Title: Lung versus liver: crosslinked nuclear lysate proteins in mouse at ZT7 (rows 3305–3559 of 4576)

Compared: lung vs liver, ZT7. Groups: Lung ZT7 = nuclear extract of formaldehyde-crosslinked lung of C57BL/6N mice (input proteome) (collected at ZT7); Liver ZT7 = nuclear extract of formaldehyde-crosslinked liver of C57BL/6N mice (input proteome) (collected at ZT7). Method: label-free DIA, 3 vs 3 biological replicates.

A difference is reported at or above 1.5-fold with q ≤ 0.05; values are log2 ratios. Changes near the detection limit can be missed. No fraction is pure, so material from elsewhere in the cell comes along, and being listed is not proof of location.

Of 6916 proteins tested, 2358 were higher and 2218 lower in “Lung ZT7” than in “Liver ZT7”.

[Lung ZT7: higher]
* Dock2 – Dedicator of cytokinesis protein 2 [Q8C3J5]	+1.3, 3/3 agree
* Kxd1 – KxDL motif-containing protein 1 [Q80XH1]	+1.3, 3/3 agree
* Mtx3 – Metaxin [D3YTP3]	+1.3, 3/3 agree
* Bag1 – BAG family molecular chaperone regulator 1 [Q60739]	+1.3, 3/3 agree
* Arhgef6 – Rho guanine nucleotide exchange factor 6 [Q8K4I3]	+1.3, 3/3 agree
* Opa3 – Optic atrophy 3 protein homolog [Q505D7]	+1.3, 3/3 agree
* Cyp2b10 – Cytochrome P450 2B10 [P12791]	+1.3, 3/3 agree
* Pttg1ip – Pituitary tumor-transforming gene 1 protein-interacting protein [Q8R143]	+1.3, 3/3 agree
* C2cd5 – C2 domain-containing protein 5 [Q7TPS5]	+1.2, 3/3 agree
* Gfus – GDP-L-fucose synthase [P23591]	+1.2, 3/3 agree
* Cbl – E3 ubiquitin-protein ligase CBL [P22682]	+1.2, 3/3 agree
* Ighg3 – Isoform of A0A1Y7VJN6, Immunoglobulin heavy constant gamma 3 [A0A075B5P5]	+1.2, 3/3 agree
* Pigq – Phosphatidylinositol N-acetylglucosaminyltransferase subunit Q [Q9QYT7]	+1.2, 3/3 agree
* Thumpd1 – THUMP domain-containing protein 1 [Q99J36]	+1.2, 3/3 agree
* Plekhf2 – Pleckstrin homology domain-containing family F member 2 [Q91WB4]	+1.2, 3/3 agree
* Mospd2 – Motile sperm domain-containing protein 2 [Q9CWP6]	+1.2, 3/3 agree
* Ssbp3 – Single-stranded DNA-binding protein 3 [Q9D032]	+1.2, 3/3 agree
* Srgap2 – SLIT-ROBO Rho GTPase-activating protein 2 [Q91Z67]	+1.2, 3/3 agree
* Pknox2 – Homeobox protein PKNOX2 [Q8BG99]	+1.2, 3/3 agree
* Ubxn2b – UBX domain-containing protein 2B [Q0KL01]	+1.2, 3/3 agree
* Tmem9b – Transmembrane protein 9B [Q9JJR8]	+1.2, 3/3 agree
* Clcn7 – H(+)/Cl(-) exchange transporter 7 [O70496]	+1.2, 3/3 agree
* Fadd – FAS-associated death domain protein [Q61160]	+1.2, 3/3 agree
* Tax1bp1 – Tax1-binding protein 1 homolog [Q3UKC1]	+1.2, 3/3 agree
* Fam241b – Protein FAM241B [Q9D882]	+1.2, 3/3 agree
* Gpx4 – Phospholipid hydroperoxide glutathione peroxidase GPX4 [O70325]	+1.2, 3/3 agree
* Coro1b – Coronin-1B [Q9WUM3]	+1.2, 3/3 agree
* Dync1h1 – Cytoplasmic dynein 1 heavy chain 1 [Q9JHU4]	+1.2, 3/3 agree
* Pcna – Proliferating cell nuclear antigen [P17918]	+1.2, 3/3 agree
* Ppp1r16a – Protein phosphatase 1 regulatory subunit 16A [Q923M0]	+1.2, 3/3 agree
* Arhgef1 – Rho guanine nucleotide exchange factor 1 [Q61210]	+1.2, 3/3 agree
* Adpgk – ADP-dependent glucokinase [Q8VDL4]	+1.2, 3/3 agree
* Trappc10 – Trafficking protein particle complex subunit 10 [Q3TLI0]	+1.2, 3/3 agree
* Phf11 – PHD finger protein 11 [A6H5X4]	+1.2, 3/3 agree
* Reps2 – RalBP1-associated Eps domain-containing protein 2 [Q80XA6]	+1.2, 3/3 agree
* Idua – Alpha-L-iduronidase [P48441]	+1.2, 3/3 agree
* Cyp4f16 – Cytochrome P450 CYP4F16 [Q99N17]	+1.2, 3/3 agree
* Ube2v2 – Ubiquitin-conjugating enzyme E2 variant 2 [Q9D2M8]	+1.2, 3/3 agree
* Gsk3b – Glycogen synthase kinase-3 beta [Q9WV60]	+1.2, 3/3 agree
* Tubal3 – Tubulin alpha chain-like 3 [Q3UX10]	+1.2, 3/3 agree
* Hmgb2 – High mobility group protein B2 [P30681]	+1.2, 3/3 agree
* Blvra – Biliverdin reductase A [Q9CY64]	+1.2, 3/3 agree
* Limd1 – LIM domain-containing protein 1 [Q9QXD8]	+1.2, 3/3 agree
* Tgtp2/Tgtp1 – T-cell-specific guanine nucleotide triphosphate-binding protein 2 [Q3T9E4]	+1.2, 3/3 agree
* Gys1 – Glycogen [starch] synthase, muscle [Q9Z1E4]	+1.2, 3/3 agree
* Kif2a – Kinesin-like protein KIF2A [P28740]	+1.2, 3/3 agree
* Lpl – Lipoprotein lipase [P11152]	+1.2, 3/3 agree
* Abhd10 – Palmitoyl-protein thioesterase ABHD10, mitochondrial [Q6PE15]	+1.2, 3/3 agree
* Tbc1d10a – TBC1 domain family member 10A [P58802]	+1.2, 3/3 agree
* Uqcrc2 – Cytochrome b-c1 complex subunit 2, mitochondrial [Q9DB77]	+1.2, 3/3 agree
* Ablim1 – Actin-binding LIM protein 1 [Q8K4G5]	+1.2, 3/3 agree
* Dock10 – Dedicator of cytokinesis protein 10 [Q8BZN6]	+1.2, 3/3 agree
* Gsr – Glutathione reductase, mitochondrial [P47791]	+1.2, 3/3 agree
* Tmtc3 – Protein O-mannosyl-transferase TMTC3 [Q8BRH0]	+1.2, 3/3 agree
* Ccdc91 – Coiled-coil domain-containing protein 91 [Q9D8L5]	+1.2, 3/3 agree
* Cdc42ep4 – Cdc42 effector protein 4 [Q9JM96]	+1.2, 3/3 agree
* Rad23a – UV excision repair protein RAD23 homolog A [P54726]	+1.2, 3/3 agree
* Atp5f1b – ATP synthase F(1) complex catalytic subunit beta, mitochondrial [P56480]	+1.2, 3/3 agree
* Polr3b – DNA-directed RNA polymerase III subunit RPC2 [P59470]	+1.2, 3/3 agree
* Stard13 – StAR-related lipid transfer protein 13 [Q923Q2]	+1.2, 3/3 agree
* Tnip2 – TNFAIP3-interacting protein 2 [Q99JG7]	+1.2, 3/3 agree
* Pdcd5 – Programmed cell death protein 5 [P56812]	+1.2, 3/3 agree
* Itga9 – Integrin alpha-9 [B8JK39]	+1.2, 3/3 agree
* Snx19 – Sorting nexin-19 [Q6P4T1]	+1.2, 3/3 agree
* Nckap1 – Nck-associated protein 1 [P28660]	+1.2, 3/3 agree
* Cyld – Ubiquitin carboxyl-terminal hydrolase CYLD [Q80TQ2]	+1.2, 3/3 agree
* Mical2 – [F-actin]-monooxygenase MICAL2 [Q8BML1]	+1.2, 3/3 agree
* Erlin2 – Erlin-2 [Q8BFZ9]	+1.2, 3/3 agree
* Scamp1 – Secretory carrier-associated membrane protein 1 [Q8K021]	+1.2, 3/3 agree
* Vti1b – Vesicle transport through interaction with t-SNAREs homolog 1B [O88384]	+1.2, 3/3 agree
* Rab14 – Ras-related protein Rab-14 [Q91V41]	+1.2, 3/3 agree
* Arhgef18 – Rho guanine nucleotide exchange factor 18 [Q6P9R4]	+1.2, 3/3 agree
* Rap2c – Ras-related protein Rap-2c [Q8BU31]	+1.2, 3/3 agree
* Tapbp – Tapasin [Q9R233]	+1.2, 3/3 agree
* Dbnl – Drebrin-like protein [Q62418]	+1.2, 3/3 agree
* Pfdn2 – Prefoldin subunit 2 [O70591]	+1.2, 3/3 agree
* Plin3 – Perilipin-3 [Q9DBG5]	+1.2, 3/3 agree
* Aip – AH receptor-interacting protein [O08915]	+1.2, 3/3 agree
* Flot2 – Flotillin-2 [Q60634]	+1.2, 3/3 agree
* Rps6ka5 – Ribosomal protein S6 kinase alpha-5 [Q8C050]	+1.2, 3/3 agree
* Wdfy1 – WD repeat and FYVE domain-containing protein 1 [E9Q4P1]	+1.2, 3/3 agree
* H6pd – GDH/6PGL endoplasmic bifunctional protein [Q8CFX1]	+1.2, 3/3 agree
* Ripk2 – Receptor-interacting serine/threonine-protein kinase 2 [P58801]	+1.2, 3/3 agree
* Epb41l5 – Band 4.1-like protein 5 [Q8BGS1]	+1.2, 3/3 agree
* Pgd – 6-phosphogluconate dehydrogenase, decarboxylating [Q9DCD0]	+1.2, 3/3 agree
* Card19 – Caspase recruitment domain-containing protein 19 [Q9D1I2]	+1.2, 3/3 agree
* Igkc – Immunoglobulin kappa constant [P01837]	+1.2, 3/3 agree
* Rbm3 – RNA-binding protein 3 [O89086]	+1.2, 3/3 agree
* Acsl4 – Long-chain-fatty-acid--CoA ligase 4 [Q9QUJ7]	+1.2, 3/3 agree
* Dock4 – Dedicator of cytokinesis protein 4 [P59764]	+1.2, 3/3 agree
* Prkcsh – Glucosidase 2 subunit beta [O08795]	+1.2, 3/3 agree
* Pip4k2c – Phosphatidylinositol 5-phosphate 4-kinase type-2 gamma [Q91XU3]	+1.2, 3/3 agree
* Tm9sf3 – Transmembrane 9 superfamily member 3 [Q9ET30]	+1.2, 3/3 agree
* Iqsec1 – IQ motif and SEC7 domain-containing protein 1 [Q8R0S2]	+1.2, 3/3 agree
* Mesd – LRP chaperone MESD [Q9ERE7]	+1.2, 3/3 agree
* Septin2 – Septin-2 [P42208]	+1.2, 3/3 agree
* Atp6v1f – V-type proton ATPase subunit F [Q9D1K2]	+1.2, 3/3 agree
* Txndc12 – Thioredoxin domain-containing protein 12 [Q9CQU0]	+1.2, 3/3 agree
* Trappc6b – Trafficking protein particle complex subunit 6B [Q9D289]	+1.1, 3/3 agree
* Smap1 – Stromal membrane-associated protein 1 [Q91VZ6]	+1.1, 3/3 agree
* Ogdh – 2-oxoglutarate dehydrogenase complex component E1 [Q60597]	+1.1, 3/3 agree
* Senp8 – Sentrin-specific protease 8 [Q9D2Z4]	+1.1, 3/3 agree
* C7 – Complement component C7 [D3YXF5]	+1.1, 3/3 agree
* Mink1 – Misshapen-like kinase 1 [Q9JM52]	+1.1, 3/3 agree
* Nap1l4 – Nucleosome assembly protein 1-like 4 [Q78ZA7]	+1.1, 3/3 agree
* Nostrin – Nostrin [Q6WKZ7]	+1.1, 3/3 agree
* Dync1i2 – Cytoplasmic dynein 1 intermediate chain 2 [O88487]	+1.1, 3/3 agree
* Lcmt1 – Isoform of A2RTH5, Leucine carboxyl methyltransferase 1 [A0A0U1RNF2]	+1.1, 3/3 agree
* Llgl2 – LLGL scribble cell polarity complex component 2 [Q3TJ91]	+1.1, 3/3 agree
* Alg13 – UDP-N-acetylglucosamine transferase subunit ALG13 [Q9D8C3]	+1.1, 3/3 agree
* Set – Protein SET [Q9EQU5]	+1.1, 3/3 agree
* Arhgef16 – Rho guanine nucleotide exchange factor 16 [Q3U5C8]	+1.1, 3/3 agree
* Sdc3 – Syndecan-3 [Q64519]	+1.1, 3/3 agree
* Pdhb – Pyruvate dehydrogenase E1 component subunit beta, mitochondrial [Q9D051]	+1.1, 3/3 agree
* Usp6nl – USP6 N-terminal-like protein [Q80XC3]	+1.1, 3/3 agree
* Pdpk1 – 3-phosphoinositide-dependent protein kinase 1 [Q9Z2A0]	+1.1, 3/3 agree
* Pawr – PRKC apoptosis WT1 regulator protein [Q925B0]	+1.1, 3/3 agree
* Carhsp1 – Calcium-regulated heat stable protein 1 [Q9CR86]	+1.1, 3/3 agree
* Ear6 – Ear6 protein [Q923L7]	+1.1, 3/3 agree
* Hccs – Holocytochrome c-type synthase [P53702]	+1.1, 3/3 agree
* Pdia3 – Protein disulfide-isomerase A3 [P27773]	+1.1, 3/3 agree
* Phpt1 – 14 kDa phosphohistidine phosphatase [Q9DAK9]	+1.1, 3/3 agree
* Armc10 – Armadillo repeat-containing protein 10 [Q9D0L7]	+1.1, 3/3 agree
* Col1a2 – Collagen alpha-2(I) chain [Q01149]	+1.1, 3/3 agree
* Ece1 – Endothelin-converting enzyme 1 [Q4PZA2]	+1.1, 3/3 agree
* Pafah1b1 – Platelet-activating factor acetylhydrolase IB subunit beta [P63005]	+1.1, 3/3 agree
* Hk2 – Hexokinase-2 [O08528]	+1.1, 3/3 agree

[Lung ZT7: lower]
* Stk16 – Serine/threonine-protein kinase 16 [O88697]	-1.1, 3/3 agree
* Epg5 – Ectopic P granules protein 5 homolog [Q80TA9]	-1.1, 3/3 agree
* Plekha5 – Pleckstrin homology domain containing, family A member 5 [E9Q6H8]	-1.1, 3/3 agree
* Trip12 – E3 ubiquitin-protein ligase TRIP12 [G5E870]	-1.1, 3/3 agree
* U2af2 – Splicing factor U2AF 65 kDa subunit [P26369]	-1.1, 3/3 agree
* Ythdf3 – YTH domain-containing family protein 3 [Q8BYK6]	-1.1, 3/3 agree
* Thoc6 – THO complex subunit 6 homolog [Q5U4D9]	-1.1, 3/3 agree
* Naca – Nascent polypeptide-associated complex subunit alpha, muscle-specific form [P70670]	-1.1, 3/3 agree
* Kif13b – Kinesin family member 13B [A0A286YCV9]	-1.1, 3/3 agree
* Sf3a2 – Splicing factor 3A subunit 2 [Q62203]	-1.1, 3/3 agree
* Cope – Coatomer subunit epsilon [O89079]	-1.1, 3/3 agree
* Kpna3 – Importin subunit alpha-4 [O35344]	-1.1, 3/3 agree
* Metap1 – Methionine aminopeptidase 1 [Q8BP48]	-1.1, 3/3 agree
* Cwf19l1 – CWF19-like protein 1 [Q8CI33]	-1.1, 3/3 agree
* Etv6 – Transcription factor ETV6 [P97360]	-1.1, 3/3 agree
* Prps1 – Ribose-phosphate pyrophosphokinase 1 [Q9D7G0]	-1.1, 3/3 agree
* Mdn1 – Isoform of J3QMC5, Midasin [A2ANY6]	-1.1, 3/3 agree
* Eed – Polycomb protein EED [Q921E6]	-1.1, 3/3 agree
* Tha1 – L-threonine aldolase [Q6XPS7]	-1.1, 3/3 agree
* Dtd2 – D-aminoacyl-tRNA deacylase 2 [Q8BHA3]	-1.1, 3/3 agree
* Tex2 – Testis-expressed protein 2 [Q6ZPJ0]	-1.1, 3/3 agree
* Cul4a – Cullin-4A [Q3TCH7]	-1.1, 3/3 agree
* Daxx – Death domain-associated protein 6 [O35613]	-1.1, 2/2 agree
* Baiap2 – BAR/IMD domain-containing adapter protein 2 [Q8BKX1]	-1.1, 3/3 agree
* Ampd2 – AMP deaminase 2 [Q9DBT5]	-1.1, 3/3 agree
* FAM120A – Constitutive coactivator of PPAR-gamma-like protein 1 [Q6A0A9]	-1.1, 3/3 agree
* Ercc2 – General transcription and DNA repair factor IIH helicase subunit XPD [O08811]	-1.1, 3/3 agree
* Secisbp2l – Selenocysteine insertion sequence-binding protein 2-like [Q6A098]	-1.1, 3/3 agree
* Psip1 – PC4 and SFRS1-interacting protein [Q99JF8]	-1.1, 3/3 agree
* Adap2 – Arf-GAP with dual PH domain-containing protein 2 [Q8R2V5]	-1.1, 3/3 agree
* Mrpl9 – Large ribosomal subunit protein bL9m [Q99N94]	-1.1, 3/3 agree
* Hax1 – HCLS1-associated protein X-1 [O35387]	-1.1, 3/3 agree
* Aldh7a1 – Alpha-aminoadipic semialdehyde dehydrogenase [Q9DBF1]	-1.1, 3/3 agree
* Eif5 – Eukaryotic translation initiation factor 5 [P59325]	-1.1, 3/3 agree
* Ssrp1 – FACT complex subunit SSRP1 [Q08943]	-1.1, 3/3 agree
* Ndufaf6 – NADH dehydrogenase (ubiquinone) complex I, assembly factor 6 [A2AIL4]	-1.1, 3/3 agree
* Eif4b – Eukaryotic translation initiation factor 4B [Q8BGD9]	-1.1, 3/3 agree
* Lipa – Lysosomal acid lipase/cholesteryl ester hydrolase [Q9Z0M5]	-1.1, 3/3 agree
* Btf3 – Transcription factor BTF3 [Q64152]	-1.1, 3/3 agree
* Bud31 – Protein BUD31 homolog [Q6PGH1]	-1.1, 3/3 agree
* Arhgap12 – Rho GTPase-activating protein 12 [Q8C0D4]	-1.0, 3/3 agree
* Zmynd8 – Isoform of A2A484, Zinc finger, MYND-type containing 8 [A2A483]	-1.0, 3/3 agree
* Rmdn2 – Regulator of microtubule dynamics protein 2 [Q8BSE0]	-1.0, 3/3 agree
* Urgcp – Up-regulator of cell proliferation [Q5NCI0]	-1.0, 3/3 agree
* Rbl2 – Retinoblastoma-like protein 2 [Q64700]	-1.0, 3/3 agree
* Pex3 – Peroxisomal biogenesis factor 3 [Q9QXY9]	-1.0, 3/3 agree
* Eef1a1 – Elongation factor 1-alpha 1 [P10126]	-1.0, 3/3 agree
* Ppcs – Phosphopantothenate--cysteine ligase [Q8VDG5]	-1.0, 3/3 agree
* Exosc2 – Exosome complex component RRP4 [Q8VBV3]	-1.0, 3/3 agree
* Foxred1 – FAD-dependent oxidoreductase domain-containing protein 1 [Q3TQB2]	-1.0, 3/3 agree
* Qars1 – Glutamine--tRNA ligase [Q8BML9]	-1.0, 3/3 agree
* Coq9 – Ubiquinone biosynthesis protein COQ9, mitochondrial [Q8K1Z0]	-1.0, 3/3 agree
* Atrx – Transcriptional regulator ATRX [Q61687]	-1.0, 3/3 agree
* Mmab – Corrinoid adenosyltransferase MMAB [Q9D273]	-1.0, 3/3 agree
* Mtfmt – Methionyl-tRNA formyltransferase, mitochondrial [Q9D799]	-1.0, 3/3 agree
* Lsg1 – Large subunit GTPase 1 homolog [Q3UM18]	-1.0, 3/3 agree
* IntS13 – Integrator complex subunit 13 [Q8QZV7]	-1.0, 3/3 agree
* Atad1 – Outer mitochondrial transmembrane helix translocase [Q9D5T0]	-1.0, 3/3 agree
* Nhsl3 – NHS-like protein 3 [A2A7S8]	-1.0, 3/3 agree
* Sympk – Symplekin [Q80X82]	-1.0, 3/3 agree
* Rbm4 – RNA-binding protein 4 [Q8C7Q4]	-1.0, 2/2 agree
* Ipo8 – Importin-8 [Q7TMY7]	-1.0, 3/3 agree
* Dhx29 – ATP-dependent RNA helicase DHX29 [Q6PGC1]	-1.0, 3/3 agree
* Gapdh – Glyceraldehyde-3-phosphate dehydrogenase [P16858]	-1.0, 3/3 agree
* Col5a2 – Collagen alpha-2(V) chain [Q3U962]	-1.0, 3/3 agree
* Thoc2 – THO complex subunit 2 [B1AZI6]	-1.0, 3/3 agree
* Mrc1 – Macrophage mannose receptor 1 [Q61830]	-1.0, 3/3 agree
* St7 – Suppressor of tumorigenicity 7 protein [Q99M96]	-1.0, 3/3 agree
* Rars1 – Arginine--tRNA ligase, cytoplasmic [Q9D0I9]	-1.0, 3/3 agree
* Brap – BRCA1-associated protein [Q99MP8]	-1.0, 3/3 agree
* Lpgat1 – Acyl-CoA:lysophosphatidylglycerol acyltransferase 1 [Q91YX5]	-1.0, 3/3 agree
* Fgd4 – FYVE, RhoGEF and PH domain-containing protein 4 [Q91ZT5]	-1.0, 3/3 agree
* Ahdc1 – Transcription factor Gibbin [Q6PAL7]	-1.0, 3/3 agree
* Gm42715 – Isoform of A0A087WQ44, Snf2-related CREBBP activator protein [A0A087WNL7]	-1.0, 3/3 agree
* Arl6ip4 – ADP-ribosylation factor-like protein 6-interacting protein 4 [Q9JM93]	-1.0, 3/3 agree
* Klhl22 – Kelch-like protein 22 [Q99JN2]	-1.0, 3/3 agree
* Nono – Non-POU domain-containing octamer-binding protein [Q99K48]	-1.0, 3/3 agree
* Med23 – Mediator of RNA polymerase II transcription subunit 23 [Q80YQ2]	-1.0, 3/3 agree
* Ldah – Lipid droplet-associated hydrolase [Q8BVA5]	-1.0, 3/3 agree
* Exosc9 – Exosome complex component RRP45 [Q9JHI7]	-1.0, 3/3 agree
* Ibtk – Inhibitor of Bruton tyrosine kinase [Q6ZPR6]	-1.0, 3/3 agree
* Kpna6 – Importin subunit alpha-7 [O35345]	-1.0, 3/3 agree
* Cpsf3 – Cleavage and polyadenylation specificity factor subunit 3 [Q9QXK7]	-1.0, 3/3 agree
* Akap8 – A-kinase anchor protein 8 [Q9DBR0]	-1.0, 3/3 agree
* Eif3c – Eukaryotic translation initiation factor 3 subunit C [Q8R1B4]	-1.0, 3/3 agree
* Hmgcs1 – Hydroxymethylglutaryl-CoA synthase, cytoplasmic [Q8JZK9]	-1.0, 3/3 agree
* Wipi2 – WD repeat domain phosphoinositide-interacting protein 2 [Q80W47]	-1.0, 3/3 agree
* Magoh/Magohb – Protein mago nashi homolog [P61327]	-1.0, 3/3 agree
* Rcc1 – Regulator of chromosome condensation [Q8VE37]	-1.0, 3/3 agree
* Grsf1 – G-rich sequence factor 1 [Q8C5Q4]	-1.0, 3/3 agree
* Gnl2 – Nucleolar GTP-binding protein 2 [Q99LH1]	-1.0, 3/3 agree
* Pisd – Phosphatidylserine decarboxylase proenzyme, mitochondrial [Q8BSF4]	-1.0, 3/3 agree
* Snap47 – Synaptosomal-associated protein 47 [Q8R570]	-1.0, 3/3 agree
* Mrps11 – Small ribosomal subunit protein uS11m [Q9DCA2]	-1.0, 3/3 agree
* Tor1aip1 – Torsin-1A-interacting protein 1 [Q921T2]	-1.0, 3/3 agree
* Smug1 – Single-strand selective monofunctional uracil DNA glycosylase [Q6P5C5]	-1.0, 3/3 agree
* Mrpl45 – Large ribosomal subunit protein mL45 [Q9D0Q7]	-1.0, 3/3 agree
* Ddx3x – ATP-dependent RNA helicase DDX3X [Q62167]	-1.0, 3/3 agree
* Sdc1 – Syndecan-1 [P18828]	-1.0, 3/3 agree
* Nmral1 – NmrA-like family domain-containing protein 1 [Q8K2T1]	-1.0, 3/3 agree
* Zfp69 – Zinc finger protein 69 [A2A761]	-1.0, 3/3 agree
* Srsf4 – Serine/arginine-rich splicing factor 4 [Q8VE97]	-1.0, 3/3 agree
* Plekhg3 – Pleckstrin homology domain-containing family G member 3 [Q4VAC9]	-1.0, 3/3 agree
* Rnf20 – E3 ubiquitin-protein ligase BRE1A [Q5DTM8]	-1.0, 3/3 agree
* Exosc10 – Exosome complex component 10 [P56960]	-1.0, 3/3 agree
* Nup214 – Nuclear pore complex protein Nup214 [Q80U93]	-1.0, 3/3 agree
* Nufip2 – FMR1-interacting protein NUFIP2 [Q5F2E7]	-1.0, 3/3 agree
* Spg11 – Spatacsin [Q3UHA3]	-1.0, 3/3 agree
* Mrpl1 – Large ribosomal subunit protein uL1m [Q99N96]	-1.0, 3/3 agree
* Znf592 – Zinc finger protein 592 [Q8BHZ4]	-1.0, 3/3 agree
* Klf12 – Krueppel-like factor 12 [O35738]	-1.0, 3/3 agree
* Ddx50 – ATP-dependent RNA helicase DDX50 [Q99MJ9]	-1.0, 3/3 agree
* Ncor2 – Nuclear receptor corepressor 2 [Q9WU42]	-1.0, 3/3 agree
* Parl – Presenilin-associated rhomboid-like protein, mitochondrial [Q5XJY4]	-1.0, 3/3 agree
* Prdx1 – Peroxiredoxin-1 [P35700]	-1.0, 3/3 agree
* Rad50 – DNA repair protein RAD50 [P70388]	-1.0, 3/3 agree
* Nfic – Nuclear factor 1 C-type [P70255]	-1.0, 3/3 agree
* Nr2f6 – Nuclear receptor subfamily 2 group F member 6 [P43136]	-1.0, 3/3 agree
* Mrpl11 – Large ribosomal subunit protein uL11m [Q9CQF0]	-1.0, 3/3 agree
* Dazap1 – DAZ-associated protein 1 [Q9JII5]	-1.0, 3/3 agree
* Aox3 – Aldehyde oxidase 3 [G3X982]	-1.0, 3/3 agree
* Dars1 – Aspartate--tRNA ligase, cytoplasmic [Q922B2]	-1.0, 3/3 agree
* Zc3h4 – Zinc finger CCCH domain-containing protein 4 [Q6ZPZ3]	-1.0, 3/3 agree
* Mgll – Monoglyceride lipase [O35678]	-1.0, 3/3 agree
* Ltv1 – Protein LTV1 homolog [Q6NSQ7]	-1.0, 3/3 agree
* Cdkn2aip – CDKN2A-interacting protein [Q8BI72]	-1.0, 3/3 agree
* Zfand6 – AN1-type zinc finger protein 6 [Q9DCH6]	-1.0, 2/2 agree
* Tial1 – Nucleolysin TIAR [P70318]	-1.0, 3/3 agree